Title: Amine oxidase [flavin-containing] B (MAOB), Homo sapiens (entries 1 to 247 of 494)

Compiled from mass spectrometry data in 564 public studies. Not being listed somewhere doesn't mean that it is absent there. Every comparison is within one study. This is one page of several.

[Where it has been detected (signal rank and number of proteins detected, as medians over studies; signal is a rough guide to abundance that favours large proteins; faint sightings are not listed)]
- skin mast cells — #27 of 2900 (1 study)
- adipose tissue mast cells — #32 of 3000 (1 study)
- skin-derived mast cells — #47 of 4100 (1 study)
- skin tumor — #78 of 6500 (1 study)
- temporal artery — #65 of 4200 (1 study)
- brainstem — #82 of 4000 (1 study)
- occipital artery — #92 of 4200 (1 study)
- olfactory bulb — #88 of 3000 (2 studies, 44 to 130)
- craniopharyngioma — #100 of 3600 (1 study)
- HepaRG cells — #81 of 2200 (3 studies, 78 to 110)
- primary hepatocytes — #120 of 4900 (3 studies, 110 to 140)
- liver spheroids — #110 of 3700 (2 studies, 74 to 140)
- hepatocyte spheroids — #100 of 3200 (3 studies, 90 to 160)
- kidney cortex — #130 of 4600 (2 studies, 110 to 150)
- dentate gyrus — #140 of 4900 (1 study)
- interventricular septum — #150 of 5400 (1 study)
- glioblastoma — #150 of 4300 (6 studies, 100 to 6700)
- hepatocytes — #140 of 3500 (7 studies, 61 to 330)
- CA1 region of hippocampus — #170 of 5300 (1 study)
- kidney tubulointerstitium — #210 of 6800 (1 study)
- bile duct — #180 of 4600 (1 study)
- left atrium — #200 of 5300 (1 study)
- perirhinal cortex — #190 of 4900 (1 study)
- glioblastoma tumor — #160 of 3100 (1 study)
- right atrium — #210 of 5200 (2 studies, 180 to 240)
- entorhinal cortex — #200 of 4800 (1 study)
- myocardium — #160 of 2800 (1 study)
- QH cells — #180 of 3500 (1 study)
- jejunal enterocytes — #240 of 6200 (1 study)
- left ventricle myocardium — #160 of 2700 (2 studies, 150 to 180)
- heart left ventricle — #170 of 3100 (5 studies, 82 to 390)
- liver — #230 of 4700 (21 studies, middle half 120 to 280)
- cervical squamous cell carcinoma cells — #280 of 6300 (1 study)
- kidney — #190 of 2700 (10 studies, middle half 150 to 210)
- substantia nigra — #200 of 3200 (4 studies, 150 to 520)
- left ventricle — #270 of 5000 (5 studies, 140 to 440)
- left atrial appendage — #180 of 2200 (1 study)
- ovary — #240 of 3600 (2 studies, 110 to 370)
- right ventricle myocardium — #210 of 2600 (1 study)
- prefrontal cortex — #290 of 5000 (2 studies, 180 to 400)
- premotor cortex — #250 of 3700 (1 study)
- cerebral cortex — #320 of 5500 (5 studies, 110 to 420)
- right atrial appendage — #280 of 3900 (1 study)
- mitral valve — #250 of 3000 (1 study)
- hippocampal graft (Homo sapiens with Mus musculus) — #400 of 7600 (1 study)
- pancreatic neuroendocrine neoplasm — #380 of 7000 (1 study)
- cartilage chondrocytes — #260 of 3100 (1 study)
- hippocampus — #300 of 4100 (4 studies, 180 to 470)
- tubulointerstitium — #170 of 1300 (1 study)
- heart — #230 of 2400 (6 studies, 150 to 850)
- adrenal gland — #380 of 6300 (3 studies, 190 to 590)
- temporal cortex — #330 of 4800 (2 studies, 290 to 370)
- terminal ileum — #190 of 1500 (1 study)
- amygdala — #210 of 1700 (1 study)
- visceral adipose tissue — #250 of 2300 (3 studies, 240 to 590)
- brain — #340 of 4300 (6 studies, 89 to 570)
- metastatic pancreatic ductal adenocarcinoma tumor — #450 of 7000 (1 study)
- pheochromocytoma cells — #330 of 3600 (1 study)
- kidney organoids — #350 of 4200 (1 study)
- high-grade glioma — #320 of 3500 (2 studies, 320 to 330)
- medulla oblongata — #300 of 2900 (1 study)
- thoracic aorta — #490 of 6800 (1 study)
- LNCaP cells — #460 of 6000 (3 studies, 160 to 1200)
- articular chondrocytes — #520 of 7200 (1 study)
- liver microtissues — #220 of 1300 (1 study)
- iPSC-derived dopaminergic neurons — #610 of 8800 (1 study)
- type 1 skeletal muscle fibers — #280 of 1900 (1 study)
- muscle-tendon tissue — #360 of 3000 (1 study)
- aortic valve — #410 of 3800 (1 study)
- platelets — #370 of 3100 (7 studies, 290 to 520)
- soleus muscle — #460 of 4700 (2 studies, 440 to 480)
- colon submucosa/wall — #370 of 3000 (1 study)
- decidua — #300 of 1900 (1 study)
- subcutaneous adipose tissue — #390 of 3100 (4 studies, 240 to 690)
- blood platelets — #360 of 2600 (4 studies, 220 to 480)
- ReN-derived astrocytes — #340 of 2300 (1 study)
- white matter — #320 of 2000 (6 studies, 77 to 370)
- nasal mucosa — #460 of 4000 (1 study)
- adrenal medulla — #360 of 2400 (1 study)
- breast — #380 of 2600 (5 studies, 260 to 650)
- Calu-3 cells — #640 of 7400 (2 studies, 230 to 1000)
- Huh7 cells (Homo sapiens with MERS coronavirus) — #610 of 6900 (1 study)
- Huh7 cells (Homo sapiens with Severe acute respiratory syndrome coronavirus 2) — #650 of 7600 (1 study)
- femoral artery — #450 of 3600 (1 study)
- middle temporal gyrus — #430 of 3200 (1 study)
- Mast97 cells — #720 of 8700 (1 study)
- induced hepatocytes — #600 of 5900 (1 study)
- type 2 skeletal muscle fibers — #350 of 1900 (1 study)
- motor cortex — #440 of 3000 (1 study)
- jejunal mucosa — #660 of 6400 (1 study)
- iris — #450 of 2800 (1 study)
- skeletal muscle fibers — #400 of 2200 (7 studies, 280 to 800)
- frontal cortex — #520 of 3500 (6 studies, 250 to 1000)
- Huh7 cells — #760 of 7000 (12 studies, middle half 580 to 1100)
- urinary bladder — #630 of 4600 (1 study)
- cerebellum — #570 of 3700 (5 studies, 290 to 950)
- infrarenal aorta — #460 of 2300 (1 study)
- breast lobules — #290 of 900 (1 study)
- brain parenchyma — #230 of 570 (1 study)
- colon — #650 of 4300 (7 studies, 200 to 1200)
- Huh7 cells (Homo sapiens with SARS coronavirus) — #790 of 6500 (1 study)
- enteroids — #800 of 6300 (1 study)
- Purkinje cells — #590 of 3400 (1 study)
- mature scar — #380 of 1400 (1 study)
- skeletal muscle — #470 of 2100 (17 studies, middle half 360 to 570)
- cerebellar cortex — #400 of 1500 (1 study)
- sensorimotor cortex — #590 of 3200 (1 study)
- carotid atherosclerotic plaque — #570 of 3000 (2 studies, 270 to 870)
- Hep3B2.1-7 cells — #860 of 6600 (1 study)
- C3A cells — #620 of 3400 (1 study)
- Calu-3 cells (Homo sapiens with Severe acute respiratory syndrome coronavirus 2) — #910 of 7400 (4 studies, 360 to 1000)
- temporal lobe — #660 of 3800 (1 study)
- medulloblastoma tumor — #980 of 8300 (1 study)
- tumor — #850 of 6200 (1 study)
- pancreas — #730 of 4500 (5 studies, 510 to 1900)
- gastric tumor tissue — #420 of 1500 (1 study)
- gastric tumor stroma — #430 of 1500 (1 study)
- cartilage — #280 of 620 (1 study)
- olfactory mucosa — #640 of 3300 (1 study)
- prostate — #450 of 1600 (4 studies, 290 to 840)
- midbrain organoids — #900 of 6300 (1 study)
- breast tumor — #730 of 4100 (7 studies, 99 to 1800)
- dermis — #570 of 2500 (2 studies, 310 to 840)
- lung airway cells — #460 of 1500 (1 study)
- nasal epithelium ALI culture — #780 of 4300 (1 study)
- kidney tubules — #840 of 5000 (1 study)
- iPSC-derived cardioids — #820 of 4600 (1 study)
- renal proximal tubular epithelial cells — #1100 of 7500 (1 study)
- lung — #690 of 3200 (10 studies, middle half 470 to 1200)
- proximal tubular epithelial cells — #970 of 6400 (1 study)
- MKN45 cells — #620 of 2400 (1 study)
- NUGC-4 cells — #610 of 2300 (1 study)
- pancreatic stroma — #920 of 5300 (1 study)
- HepAD38 cells — #840 of 4400 (1 study)
- parietal cortex — #770 of 3700 (1 study)
- small intestine epithelium — #380 of 890 (1 study)
- renal proximal tubular epithelial cells (Homo sapiens with BK polyomavirus) — #1100 of 7500 (1 study)
- appendix — #580 of 2000 (1 study)
- Huh1 cells — #990 of 5900 (2 studies, 840 to 1100)
- nasal epithelium ALI culture (Homo sapiens with Severe acute respiratory syndrome coronavirus 2) — #850 of 4300 (1 study)
- MAST109 cells — #1200 of 8700 (1 study)
- intestinal epithelial cell monolayers — #990 of 5500 (1 study)
- occipital cortex — #830 of 3800 (1 study)
- ileum — #810 of 3500 (1 study)
- lung fibroblasts on scaffold — #270 of 390 (1 study)
- synovial membrane — #1100 of 7000 (1 study)
- glomeruli — #860 of 4000 (2 studies, 820 to 900)
- differentiated neurons — #790 of 3200 (1 study)
- dorsolateral prefrontal cortex — #770 of 2800 (1 study)
- thyroid — #660 of 2100 (2 studies, 650 to 670)
- small airway — #770 of 2600 (1 study)
- seminal vesicle — #640 of 1800 (1 study)
- anus — #760 of 2600 (1 study)
- ovarian carcinoma — #1000 of 4400 (1 study)
- mural thrombus — #640 of 1700 (1 study)
- thrombus — #640 of 1800 (2 studies, 260 to 1000)
- fibroblastic foci — #680 of 2000 (2 studies, 640 to 730)
- liver metastasis — #1300 of 7000 (1 study)
- uterosacral ligament — #460 of 870 (1 study)
- jejunal enteroids — #1300 of 6700 (1 study)
- HepG2 cells — #1200 of 6200 (19 studies, middle half 1000 to 1800)
- red blood cells — #370 of 550 (1 study)
- prostate cancer organoids — #1400 of 7100 (1 study)
- iPSC-derived retinal pigment epithelium — #1400 of 7600 (1 study)
- Caco-2 cells — #1200 of 5200 (3 studies, 770 to 1600)
- pancreatic tumor epithelium — #920 of 3200 (1 study)
- mammary gland — #510 of 950 (1 study)
- testis — #1000 of 3900 (2 studies)
- Huh-7 Lunet cells — #880 of 2700 (1 study)
- skin — #1000 of 3700 (7 studies, 540 to 1800)
- trigeminal ganglion — #820 of 2300 (1 study)
- Caco-2 cells (Homo sapiens with Severe acute respiratory syndrome coronavirus 2) — #1400 of 6300 (2 studies, 1300 to 1500)
- intestine — #860 of 2400 (2 studies, 560 to 1100)
- honeycomb cyst airway — #1000 of 3500 (1 study)
- peripheral blood mononuclear cells — #1400 of 6300 (3 studies, 980 to 2100)
- TT cells — #1600 of 8100 (1 study)
- blood — #1100 of 3400 (1 study)
- proximal colon — #720 of 1600 (1 study)
- lung alveoli — #760 of 1700 (1 study)
- KYSE-270 cells — #1700 of 8300 (1 study)
- pancreatic tumor — #1400 of 5100 (4 studies, 1100 to 1700)
- retina — #1200 of 4100 (2 studies, 1100 to 1300)
- ileal surface epithelium — #630 of 1100 (1 study)
- 293T cells (Homo sapiens with Severe acute respiratory syndrome coronavirus 2) — #1700 of 7600 (1 study)
- 293T cells — #1700 of 7600 (1 study)
- air-liquid interface bronchial epithelial cultures (Homo sapiens with Rhinovirus C) — #860 of 1900 (1 study)
- gastric cancer cell lines — #1700 of 7500 (1 study)
- medulloblastoma — #1700 of 7700 (2 studies, 940 to 2500)
- glomerulus — #890 of 1900 (3 studies, 440 to 1200)
- pancreatic islets — #1400 of 4700 (3 studies, 1200 to 1600)
- skull bone marrow — #1400 of 4300 (1 study)
- melanoma — #1600 of 6100 (2 studies, 1300 to 1900)
- AsPC-1 cells — #1300 of 4000 (3 studies, 1100 to 2700)
- retinal pigment epithelium — #1800 of 7100 (1 study)
- distal colon — #830 of 1600 (1 study)
- bile — #970 of 2000 (2 studies, 500 to 1400)
- colon mucosa — #1300 of 3700 (4 studies, 600 to 1400)
- hepatocyte-like cells — #1200 of 3300 (1 study)
- duodenum — #840 of 1500 (1 study)
- NLF cells — #1300 of 3600 (1 study)
- Huh7 cells (Homo sapiens with Dengue virus) — #930 of 1800 (1 study)
- chorionic villi — #850 of 1500 (1 study)
- gastric tumor tissue immune cells — #900 of 1600 (1 study)
- LM3 cells — #1600 of 5300 (1 study)
- lung tumor — #1500 of 4700 (5 studies, 1200 to 1900)
- BT-549 cells — #1900 of 7000 (1 study)
- HCT116 cells — #1700 of 5700 (28 studies, middle half 1400 to 2100)
- keratinocytes — #1400 of 3800 (3 studies, 1300 to 2400)
- diffuse intrinsic pontine glioma cells — #1400 of 3800 (1 study)
- synovial fibroblasts — #1800 of 6000 (1 study)
- exocrine pancreas — #1800 of 5800 (2 studies, 1500 to 2000)
- VL-17A cells — #1800 of 6100 (1 study)
- esophagus — #1600 of 4600 (4 studies, 860 to 2300)
- intestinal organoid monolayers (Homo sapiens with microbial community) — #1900 of 6300 (1 study)
- tonsil — #1400 of 3600 (2 studies, 1100 to 1800)
- meninges — #1200 of 2800 (2 studies, 720 to 1800)
- placenta — #1200 of 2500 (1 study)
- Huh7 cells (Homo sapiens with Zika virus) — #1000 of 1800 (1 study)
- anterior lens capsule — #1800 of 5500 (1 study)
- exocrine pancreas parenchyma — #1200 of 2500 (1 study)
- LS1034 cells — #2200 of 7900 (1 study)
- HPAC cells — #2000 of 6100 (1 study)
- prostate tumor xenograft — #980 of 1500 (1 study)
- Huh7 cells (Homo sapiens with Poliovirus) — #1100 of 1800 (1 study)
- SW48 cells — #1500 of 3400 (1 study)
- HPAF-II cells — #1300 of 2700 (3 studies, 1200 to 2100)
- 22Rv1 cells — #1900 of 5200 (3 studies, 880 to 3500)
- iPSC-derived neural cells — #2400 of 8300 (1 study)
- ascending colon — #1300 of 2300 (1 study)
- cortical organoids — #1800 of 4900 (3 studies, 1800 to 3100)
- MCF10A cells — #2300 of 7200 (3 studies, 1300 to 4600)
- KCNR cells — #2500 of 8700 (1 study)
- colorectal tumor — #1900 of 5100 (4 studies, 1600 to 2400)
- ovarian tumor — #2300 of 7300 (3 studies, 800 to 3000)
- thyroid gland — #1700 of 4100 (2 studies, 1400 to 2100)
- aortic smooth muscle cells — #2000 of 5300 (1 study)
- thymus — #1500 of 3100 (1 study)
- skull — #1800 of 4200 (2 studies, 1500 to 2100)
- pancreatic ductal adenocarcinoma xenograft (Homo sapiens with Mus musculus) — #1500 of 2800 (1 study)
- valve interstitial cells — #2500 of 7600 (1 study)
- stem cell-derived cardiomyocyte aggregates — #1900 of 4000 (1 study)
- cardiac organoids — #2100 of 5000 (2 studies, 1900 to 2400)
- iPSC-derived astrocytes — #2600 of 6800 (3 studies, 170 to 3200)
- carotid artery — #1400 of 2200 (1 study)
- MCF7 cells — #2600 of 7000 (8 studies, middle half 1800 to 3300)
- colon organoids — #2300 of 5400 (2 studies, 720 to 3900)
- alveolar type 2 epithelial cells — #1600 of 2600 (1 study)